Title: PA14_68470 Carbon storage regulator, Pseudomonas aeruginosa

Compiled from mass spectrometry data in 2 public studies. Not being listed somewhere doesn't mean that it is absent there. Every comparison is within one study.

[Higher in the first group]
• Pseudomonas aeruginosa UCBPP-PA14 cells in MOPS minimal medium | nutrient-replete growth vs 48 h nitrogen starvation | 13x (n=4)
• Pseudomonas aeruginosa PA14 liquid cultures | 6 h vs 1 h of growth | 3.4x (n=4)

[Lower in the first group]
• Pseudomonas aeruginosa UCBPP-PA14 cells in MOPS minimal medium | 24 h carbon starvation (after nitrogen starvation) vs 48 h nitrogen starvation | quantified only in Nitrogen starved (n=4)